== Proteome of the human MDA-MB-468 basal-like breast cancer cell line [1-349 of 5597] ==

MDA-MB-468 is a triple-negative, basal A breast cancer line with epithelial morphology and a well-known amplification of the EGFR gene. Cells were grown as monolayers in RPMI-1640 with fetal bovine serum and lysed whole for TMT-labelled proteomics.

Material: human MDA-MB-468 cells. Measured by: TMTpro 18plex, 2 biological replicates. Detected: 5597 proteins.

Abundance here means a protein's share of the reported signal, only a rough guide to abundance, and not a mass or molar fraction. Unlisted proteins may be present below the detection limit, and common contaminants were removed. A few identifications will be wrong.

1. GAPDH, Glyceraldehyde-3-phosphate dehydrogenase: 0.55%
2. AHNAK, Neuroblast differentiation-associated protein AHNAK: 0.5%
3. FASN, Fatty acid synthase: 0.35%
4. DYNC1H1, Cytoplasmic dynein 1 heavy chain 1: 0.34%
5. PRKDC, DNA-dependent protein kinase catalytic subunit: 0.32%
6. DSP, Desmoplakin: 0.31%
7. PLEC, Plectin: 0.29%
8. FLNA, Filamin-A: 0.27%
9. MYH9, Myosin-9: 0.26%
10. KRT8, Keratin, type II cytoskeletal 8: 0.25%
11. EEF1A1, Elongation factor 1-alpha 1: 0.25%
12. H4C1, Histone H4: 0.25%
13. HSPD1, 60 kDa heat shock protein, mitochondrial: 0.24%
14. PKM, Pyruvate kinase PKM: 0.23%
15. MYOF, Myoferlin: 0.22%
16. ALDH1A3, Retinaldehyde dehydrogenase 3: 0.21%
17. SPTAN1, Spectrin alpha chain, non-erythrocytic 1: 0.21%
18. EEF2, Elongation factor 2: 0.2%
19. LRPPRC, Leucine-rich PPR motif-containing protein, mitochondrial: 0.2%
20. SNRNP200, U5 small nuclear ribonucleoprotein 200 kDa helicase: 0.19%
21. NPM1, Nucleophosmin: 0.19%
22. ENO1, Alpha-enolase: 0.19%
23. GCN1, Stalled ribosome sensor GCN1: 0.18%
24. KRT18, Keratin, type I cytoskeletal 18: 0.18%
25. PPIA, Peptidyl-prolyl cis-trans isomerase A: 0.18%
26. CKAP5, Cytoskeleton-associated protein 5: 0.17%
27. EGFR, Epidermal growth factor receptor: 0.17%
28. HSPA8, Heat shock cognate 71 kDa protein: 0.17%
29. H1-5, Histone H1.5: 0.17%
30. VCL, Vinculin: 0.17%
31. LANCL2, LanC-like protein 2: 0.16%
32. PRPF8, Pre-mRNA-processing-splicing factor 8: 0.16%
33. PGK1, Phosphoglycerate kinase 1: 0.16%
34. NCL, Nucleolin: 0.16%
35. CLTC, Clathrin heavy chain 1: 0.16%
36. G6PD, Glucose-6-phosphate 1-dehydrogenase: 0.16%
37. KRT19, Keratin, type I cytoskeletal 19: 0.16%
38. KRT7, Keratin, type II cytoskeletal 7: 0.15%
39. PFN1, Profilin-1: 0.15%
40. RPL4, Large ribosomal subunit protein uL4: 0.15%
41. HSP90B1, Endoplasmin: 0.15%
42. LMNA, Prelamin-A/C: 0.15%
43. HUWE1, E3 ubiquitin-protein ligase HUWE1: 0.15%
44. HSPA1B, Heat shock 70 kDa protein 1B: 0.14%
45. ANXA2, Annexin A2: 0.14%
46. ACTB, Actin, cytoplasmic 1: 0.14%
47. RANBP2, E3 SUMO-protein ligase RanBP2: 0.13%
48. CAT, Catalase: 0.13%
49. VIM, Vimentin: 0.13%
50. HSP90AA1, Heat shock protein HSP 90-alpha: 0.13%
51. TLN1, Talin-1: 0.13%
52. UBR4, E3 ubiquitin-protein ligase UBR4: 0.13%
53. UBA1, Ubiquitin-like modifier-activating enzyme 1: 0.13%
54. SYNE2, Nesprin-2: 0.13%
55. HSP90AB1, Heat shock protein HSP 90-beta: 0.13%
56. EIF4G2, Eukaryotic translation initiation factor 4 gamma 2: 0.13%
57. STIP1, Stress-induced-phosphoprotein 1: 0.13%
58. RRBP1, Ribosome-binding protein 1: 0.12%
59. XRCC6, X-ray repair cross-complementing protein 6: 0.12%
60. COPB1, Coatomer subunit beta: 0.12%
61. PHGDH, D-3-phosphoglycerate dehydrogenase: 0.12%
62. XPO1, Exportin-1: 0.12%
63. DHX9, ATP-dependent RNA helicase A: 0.12%
64. VCP, Transitional endoplasmic reticulum ATPase: 0.12%
65. CFL1, Cofilin-1: 0.12%
66. CCT5, T-complex protein 1 subunit epsilon: 0.12%
67. TKT, Transketolase: 0.12%
68. MACF1, Microtubule-actin cross-linking factor 1, isoforms 1/2/3/4/5: 0.12%
69. NUMA1, Nuclear mitotic apparatus protein 1: 0.12%
70. HNRNPC, Heterogeneous nuclear ribonucleoproteins C1/C2: 0.12%
71. HNRNPU, Heterogeneous nuclear ribonucleoprotein U: 0.12%
72. IQGAP1, Ras GTPase-activating-like protein IQGAP1: 0.12%
73. MKI67, Proliferation marker protein Ki-67: 0.12%
74. EPRS1, Bifunctional glutamate/proline--tRNA ligase: 0.12%
75. ATP1A1, Sodium/potassium-transporting ATPase subunit alpha-1: 0.12%
76. ACLY, ATP-citrate synthase: 0.12%
77. S100A9, Protein S100-A9: 0.12%
78. KPNB1, Importin subunit beta-1: 0.12%
79. EPPK1, Epiplakin: 0.11%
80. COPA, Coatomer subunit alpha: 0.11%
81. HSPA4, Heat shock 70 kDa protein 4: 0.11%
82. YARS1, Tyrosine--tRNA ligase, cytoplasmic: 0.11%
83. RARS1, Arginine--tRNA ligase, cytoplasmic: 0.11%
84. FLNB, Filamin-B: 0.11%
85. LDHA, L-lactate dehydrogenase A chain: 0.11%
86. ACTN4, Alpha-actinin-4: 0.1%
87. ALDOA, Fructose-bisphosphate aldolase A: 0.1%
88. H2BC12L, Histone H2B type F-S: 0.1%
89. HADHA, Trifunctional enzyme subunit alpha, mitochondrial: 0.1%
90. TPR, Nucleoprotein TPR: 0.1%
91. DNMT1, DNA (cytosine-5)-methyltransferase 1: 0.1%
92. ECPAS, Proteasome adapter and scaffold protein ECM29: 0.1%
93. CALR, Calreticulin: 0.099%
94. EIF3A, Eukaryotic translation initiation factor 3 subunit A: 0.099%
95. HNRNPM, Heterogeneous nuclear ribonucleoprotein M: 0.099%
96. CSDE1, Cold shock domain-containing protein E1: 0.098%
97. HSPA5, Endoplasmic reticulum chaperone BiP: 0.098%
98. ATP5F1B, ATP synthase F(1) complex subunit beta, mitochondrial: 0.097%
99. EEF1G, Elongation factor 1-gamma: 0.096%
100. HNRNPK, Heterogeneous nuclear ribonucleoprotein K: 0.096%
101. GPI, Glucose-6-phosphate isomerase: 0.096%
102. PARP1, Poly [ADP-ribose] polymerase 1: 0.096%
103. CCT6A, T-complex protein 1 subunit zeta: 0.095%
104. CAND1, Cullin-associated NEDD8-dissociated protein 1: 0.095%
105. TRIM28, Transcription intermediary factor 1-beta: 0.095%
106. KTN1, Kinectin: 0.095%
107. CAD, Multifunctional protein CAD: 0.095%
108. TARS1, Threonine--tRNA ligase 1, cytoplasmic: 0.094%
109. IPO5, Importin-5: 0.094%
110. YWHAZ, 14-3-3 protein zeta/delta: 0.093%
111. DDX1, ATP-dependent RNA helicase DDX1: 0.092%
112. MYO6, Unconventional myosin-VI: 0.092%
113. HSD17B4, Peroxisomal multifunctional enzyme type 2: 0.091%
114. SMCHD1, Structural maintenance of chromosomes flexible hinge domain-containing protein 1: 0.091%
115. SPTBN1, Spectrin beta chain, non-erythrocytic 1: 0.091%
116. HNRNPUL2, Heterogeneous nuclear ribonucleoprotein U-like protein 2: 0.091%
117. UPF1, Regulator of nonsense transcripts 1: 0.09%
118. RPLP0, Large ribosomal subunit protein uL10: 0.09%
119. CCT3, T-complex protein 1 subunit gamma: 0.09%
120. HSPE1, 10 kDa heat shock protein, mitochondrial: 0.089%
121. DDB1, DNA damage-binding protein 1: 0.089%
122. GTF2I, General transcription factor II-I: 0.088%
123. EZR, Ezrin: 0.088%
124. TCP1, T-complex protein 1 subunit alpha: 0.088%
125. DIAPH1, Protein diaphanous homolog 1: 0.087%
126. XRCC5, X-ray repair cross-complementing protein 5: 0.087%
127. MTHFD1, C-1-tetrahydrofolate synthase, cytoplasmic: 0.087%
128. VDAC1, Non-selective voltage-gated ion channel VDAC1: 0.087%
129. ANXA1, Annexin A1: 0.087%
130. CAP1, Adenylyl cyclase-associated protein 1: 0.087%
131. CAPN1, Calpain-1 catalytic subunit: 0.086%
132. SF3B2, Splicing factor 3B subunit 2: 0.085%
133. RPS2, Small ribosomal subunit protein uS5: 0.085%
134. TAGLN2, Transgelin-2: 0.085%
135. EFTUD2, 116 kDa U5 small nuclear ribonucleoprotein component: 0.084%
136. TUBB, Tubulin beta chain: 0.084%
137. EIF4G1, Eukaryotic translation initiation factor 4 gamma 1: 0.083%
138. XPO5, Exportin-5: 0.083%
139. ILF3, Interleukin enhancer-binding factor 3: 0.083%
140. HEATR1, HEAT repeat-containing protein 1: 0.083%
141. CLIC1, Chloride intracellular channel protein 1: 0.083%
142. SLC25A5, ADP/ATP translocase 2: 0.082%
143. MCM2, DNA replication licensing factor MCM2: 0.082%
144. RACK1, Small ribosomal subunit protein RACK1: 0.082%
145. VARS1, Valine--tRNA ligase: 0.082%
146. TALDO1, Transaldolase: 0.082%
147. EIF5B, Eukaryotic translation initiation factor 5B: 0.082%
148. CSE1L, Exportin-2: 0.081%
149. CCT7, T-complex protein 1 subunit eta: 0.081%
150. RPSA, Small ribosomal subunit protein uS2: 0.081%
151. ETF1, Eukaryotic peptide chain release factor subunit 1: 0.081%
152. AKR1B10, Aldo-keto reductase family 1 member B10: 0.081%
153. TXN, Thioredoxin: 0.08%
154. CCT2, T-complex protein 1 subunit beta: 0.079%
155. GDI2, Rab GDP dissociation inhibitor beta: 0.079%
156. CNOT1, CCR4-NOT transcription complex subunit 1: 0.079%
157. NLRP2, NACHT, LRR and PYD domains-containing protein 2: 0.079%
158. SF3B3, Splicing factor 3B subunit 3: 0.078%
159. HSPH1, Heat shock protein 105 kDa: 0.078%
160. H1-4, Histone H1.4: 0.078%
161. RPS3, Small ribosomal subunit protein uS3: 0.078%
162. NCAPD2, Condensin complex subunit 1: 0.078%
163. MYO1B, Unconventional myosin-Ib: 0.077%
164. HDLBP, Vigilin: 0.077%
165. GOLGB1, Golgin subfamily B member 1: 0.077%
166. RNF213, E3 ubiquitin-protein ligase RNF213: 0.077%
167. HYOU1, Hypoxia up-regulated protein 1: 0.077%
168. EIF3B, Eukaryotic translation initiation factor 3 subunit B: 0.076%
169. ASCC3, Activating signal cointegrator 1 complex subunit 3: 0.076%
170. DDX21, Nucleolar RNA helicase 2: 0.076%
171. BZW1, eIF5-mimic protein 2: 0.075%
172. PDS5A, Sister chromatid cohesion protein PDS5 homolog A: 0.075%
173. PLS3, Plastin-3: 0.075%
174. NRDC, Nardilysin: 0.075%
175. PCNA, Proliferating cell nuclear antigen: 0.075%
176. TNKS1BP1, 182 kDa tankyrase-1-binding protein: 0.074%
177. HSPA9, Stress-70 protein, mitochondrial: 0.074%
178. DLAT, Dihydrolipoyllysine-residue acetyltransferase component of pyruvate dehydrogenase complex, mitochondrial: 0.074%
179. CCT8, T-complex protein 1 subunit theta: 0.074%
180. CUL4B, Cullin-4B: 0.074%
181. PSMD1, 26S proteasome non-ATPase regulatory subunit 1: 0.074%
182. NSDHL, Sterol-4-alpha-carboxylate 3-dehydrogenase, decarboxylating: 0.074%
183. RPS3A, Small ribosomal subunit protein eS1: 0.074%
184. RPS9, Small ribosomal subunit protein uS4: 0.073%
185. GART, Trifunctional purine biosynthetic protein adenosine-3: 0.073%
186. API5, Apoptosis inhibitor 5: 0.073%
187. RPL7A, Large ribosomal subunit protein eL8: 0.073%
188. RPL7, Large ribosomal subunit protein uL30: 0.073%
189. TOP2B, DNA topoisomerase 2-beta: 0.073%
190. MYBBP1A, Myb-binding protein 1A: 0.072%
191. CCT4, T-complex protein 1 subunit delta: 0.072%
192. USP14, Ubiquitin carboxyl-terminal hydrolase 14: 0.072%
193. PGM1, Phosphoglucomutase-1: 0.072%
194. TRRAP, Transformation/transcription domain-associated protein: 0.072%
195. EIF5, Eukaryotic translation initiation factor 5: 0.072%
196. LRBA, Lipopolysaccharide-responsive and beige-like anchor protein: 0.072%
197. COPB2, Coatomer subunit beta': 0.071%
198. MDH2, Malate dehydrogenase, mitochondrial: 0.071%
199. PRDX1, Peroxiredoxin-1: 0.071%
200. P4HB, Protein disulfide-isomerase: 0.071%
201. MYH14, Myosin-14: 0.071%
202. PDIA3, Protein disulfide-isomerase A3: 0.071%
203. SCP2, Sterol carrier protein 2: 0.071%
204. RPS4X, Small ribosomal subunit protein eS4, X isoform: 0.071%
205. SMC1A, Structural maintenance of chromosomes protein 1A: 0.071%
206. NPEPPS, Puromycin-sensitive aminopeptidase: 0.071%
207. IDH1, Isocitrate dehydrogenase [NADP] cytoplasmic: 0.071%
208. ERAP1, Endoplasmic reticulum aminopeptidase 1: 0.071%
209. TXNRD1, Thioredoxin reductase 1, cytoplasmic: 0.07%
210. GMPS, GMP synthase [glutamine-hydrolyzing]: 0.07%
211. IMMT, MICOS complex subunit MIC60: 0.07%
212. SMC2, Structural maintenance of chromosomes protein 2: 0.07%
213. PSMD2, 26S proteasome non-ATPase regulatory subunit 2: 0.07%
214. KARS1, Lysine--tRNA ligase: 0.07%
215. AP2A1, AP-2 complex subunit alpha-1: 0.069%
216. SLC25A3, Solute carrier family 25 member 3: 0.069%
217. PRDX6, Peroxiredoxin-6: 0.069%
218. ANXA5, Annexin A5: 0.068%
219. RPS16, Small ribosomal subunit protein uS9: 0.068%
220. LMNB1, Lamin-B1: 0.068%
221. DST, Dystonin: 0.068%
222. SF3B1, Splicing factor 3B subunit 1: 0.068%
223. DDX3X, ATP-dependent RNA helicase DDX3X: 0.068%
224. TPI1, Triosephosphate isomerase: 0.068%
225. MCM5, DNA replication licensing factor MCM5: 0.068%
226. ARCN1, Coatomer subunit delta: 0.068%
227. DNM2, Dynamin-2: 0.068%
228. OLA1, Obg-like ATPase 1: 0.068%
229. CRYBG1, Beta/gamma crystallin domain-containing protein 1: 0.068%
230. MYO1C, Unconventional myosin-Ic: 0.068%
231. VPS35, Vacuolar protein sorting-associated protein 35: 0.067%
232. USP9X, Ubiquitin carboxyl-terminal hydrolase 9X: 0.067%
233. EIF5A, Eukaryotic translation initiation factor 5A-1: 0.067%
234. ALDH18A1, Delta-1-pyrroline-5-carboxylate synthase: 0.067%
235. NNT, NAD(P) transhydrogenase, mitochondrial: 0.067%
236. RAB7A, Ras-related protein Rab-7a: 0.067%
237. PDCD6IP, Programmed cell death 6-interacting protein: 0.066%
238. RPN1, Dolichyl-diphosphooligosaccharide--protein glycosyltransferase subunit 1: 0.066%
239. ILF2, Interleukin enhancer-binding factor 2: 0.066%
240. GANAB, Neutral alpha-glucosidase AB: 0.066%
241. PDIA4, Protein disulfide-isomerase A4: 0.065%
242. CCAR2, Cell cycle and apoptosis regulator protein 2: 0.065%
243. DDX46, Probable ATP-dependent RNA helicase DDX46: 0.065%
244. ACTN1, Alpha-actinin-1: 0.065%
245. WDR3, WD repeat-containing protein 3: 0.065%
246. MSH6, DNA mismatch repair protein Msh6: 0.065%
247. MYH10, Myosin-10: 0.065%
248. UBA2, SUMO-activating enzyme subunit 2: 0.065%
249. ATP5F1A, ATP synthase F(1) complex subunit alpha, mitochondrial: 0.065%
250. RPL23, Large ribosomal subunit protein uL14: 0.064%
251. BIRC6, Dual E2 ubiquitin-conjugating enzyme/E3 ubiquitin-protein ligase BIRC6: 0.064%
252. SUPT16H, FACT complex subunit SPT16: 0.064%
253. IARS2, Isoleucine--tRNA ligase, mitochondrial: 0.064%
254. DHX15, ATP-dependent RNA helicase DHX15: 0.064%
255. MDN1, Midasin: 0.064%
256. SMC4, Structural maintenance of chromosomes protein 4: 0.064%
257. PPIB, Peptidyl-prolyl cis-trans isomerase B: 0.063%
258. S100A14, Protein S100-A14: 0.063%
259. H1-2, Histone H1.2: 0.063%
260. PFKP, ATP-dependent 6-phosphofructokinase, platelet type: 0.062%
261. LETM1, Mitochondrial proton/calcium exchanger protein: 0.062%
262. PGD, 6-phosphogluconate dehydrogenase, decarboxylating: 0.062%
263. NUP205, Nuclear pore complex protein Nup205: 0.062%
264. RPL11, Large ribosomal subunit protein uL5: 0.062%
265. AFG3L2, Mitochondrial inner membrane m-AAA protease component AFG3L2: 0.062%
266. SEPTIN9, Septin-9: 0.062%
267. AP1B1, AP-1 complex subunit beta-1: 0.062%
268. ACADVL, Very long-chain specific acyl-CoA dehydrogenase, mitochondrial: 0.062%
269. PPME1, Protein phosphatase methylesterase 1: 0.062%
270. PSMC2, 26S proteasome regulatory subunit 7: 0.062%
271. CANX, Calnexin: 0.061%
272. USP24, Ubiquitin carboxyl-terminal hydrolase 24: 0.061%
273. PDS5B, Sister chromatid cohesion protein PDS5 homolog B: 0.061%
274. AARS1, Alanine--tRNA ligase, cytoplasmic: 0.06%
275. MCM4, DNA replication licensing factor MCM4: 0.06%
276. RPL10A, Large ribosomal subunit protein uL1: 0.06%
277. ABCE1, ATP-binding cassette sub-family E member 1: 0.06%
278. PSMD11, 26S proteasome non-ATPase regulatory subunit 11: 0.06%
279. H1-1, Histone H1.1: 0.06%
280. HNRNPD, Heterogeneous nuclear ribonucleoprotein D0: 0.059%
281. NONO, Non-POU domain-containing octamer-binding protein: 0.059%
282. SRPRA, Signal recognition particle receptor subunit alpha: 0.059%
283. HNRNPAB, Heterogeneous nuclear ribonucleoprotein A/B: 0.059%
284. QARS1, Glutamine--tRNA ligase: 0.059%
285. HCFC1, Host cell factor 1: 0.058%
286. EIF3M, Eukaryotic translation initiation factor 3 subunit M: 0.058%
287. ZMPSTE24, CAAX prenyl protease 1 homolog: 0.058%
288. SF3A3, Splicing factor 3A subunit 3: 0.058%
289. GARS1, Glycine--tRNA ligase: 0.058%
290. IPO7, Importin-7: 0.058%
291. TFRC, Transferrin receptor protein 1: 0.058%
292. COPG1, Coatomer subunit gamma-1: 0.058%
293. BZW2, eIF5-mimic protein 1: 0.058%
294. MATR3, Matrin-3: 0.057%
295. ATIC, Bifunctional purine biosynthesis protein ATIC: 0.057%
296. EHD1, EH domain-containing protein 1: 0.057%
297. PHB2, Prohibitin-2: 0.057%
298. DEK, Protein DEK: 0.057%
299. SRP72, Signal recognition particle subunit SRP72: 0.057%
300. RPS13, Small ribosomal subunit protein uS15: 0.057%
301. DHX16, Pre-mRNA-splicing factor ATP-dependent RNA helicase DHX16: 0.057%
302. MCMBP, Mini-chromosome maintenance complex-binding protein: 0.057%
303. FKBP4, Peptidyl-prolyl cis-trans isomerase FKBP4: 0.057%
304. EEF1D, Elongation factor 1-delta: 0.057%
305. SYMPK, Symplekin: 0.057%
306. DARS1, Aspartate--tRNA ligase, cytoplasmic: 0.057%
307. NCKAP1, Nck-associated protein 1: 0.057%
308. RPL18, Large ribosomal subunit protein eL18: 0.057%
309. STAT1, Signal transducer and activator of transcription 1-alpha/beta: 0.056%
310. POLR2A, DNA-directed RNA polymerase II subunit RPB1: 0.056%
311. EIF2AK2, Interferon-induced, double-stranded RNA-activated protein kinase: 0.056%
312. TPP2, Tripeptidyl-peptidase 2: 0.056%
313. ST13, Hsc70-interacting protein: 0.056%
314. RPL3, Large ribosomal subunit protein uL3: 0.056%
315. AIFM1, Apoptosis-inducing factor 1, mitochondrial: 0.056%
316. PPA1, Inorganic pyrophosphatase: 0.056%
317. PNP, Purine nucleoside phosphorylase: 0.056%
318. GTPBP4, GTP-binding protein 4: 0.056%
319. CYP1B1, Cytochrome P450 1B1: 0.055%
320. ACACA, Acetyl-CoA carboxylase 1: 0.055%
321. PDCD11, Protein RRP5 homolog: 0.055%
322. RPL28, Large ribosomal subunit protein eL28: 0.055%
323. MAP4, Microtubule-associated protein 4: 0.055%
324. MYO18A, Unconventional myosin-XVIIIa: 0.055%
325. WDR1, WD repeat-containing protein 1: 0.055%
326. PREP, Prolyl endopeptidase: 0.055%
327. XRN2, 5'-3' exoribonuclease 2: 0.055%
328. SARS1, Serine--tRNA ligase, cytoplasmic: 0.055%
329. RRP12, RRP12-like protein: 0.055%
330. ECH1, Delta(3,5)-Delta(2,4)-dienoyl-CoA isomerase, mitochondrial: 0.055%
331. SND1, Staphylococcal nuclease domain-containing protein 1: 0.055%
332. RPA1, Replication protein A 70 kDa DNA-binding subunit: 0.054%
333. RANGAP1, Ran GTPase-activating protein 1: 0.054%
334. SMC3, Structural maintenance of chromosomes protein 3: 0.054%
335. AGL, Glycogen debranching enzyme: 0.054%
336. IMPDH2, Inosine-5'-monophosphate dehydrogenase 2: 0.054%
337. AP3B1, AP-3 complex subunit beta-1: 0.054%
338. TOP2A, DNA topoisomerase 2-alpha: 0.054%
339. JUP, Junction plakoglobin: 0.054%
340. FH, Fumarate hydratase, mitochondrial: 0.054%
341. TCOF1, Treacle protein: 0.053%
342. MACROH2A1, Core histone macro-H2A.1: 0.053%
343. ARPC2, Actin-related protein 2/3 complex subunit 2: 0.053%
344. RPS12, Small ribosomal subunit protein eS12: 0.053%
345. MCM3, DNA replication licensing factor MCM3: 0.053%
346. PABPC4, Polyadenylate-binding protein 4: 0.053%
347. NOLC1, Nucleolar and coiled-body phosphoprotein 1: 0.053%
348. RPL6, Large ribosomal subunit protein eL6: 0.053%
349. UBL4A, Ubiquitin-like protein 4A: 0.053%

EGFR ranks among the most abundant proteins, consistent with the line's gene amplification. Keratins 7, 8, 18 and 19 coexist with vimentin, and the retinaldehyde dehydrogenase ALDH1A3 is strongly represented.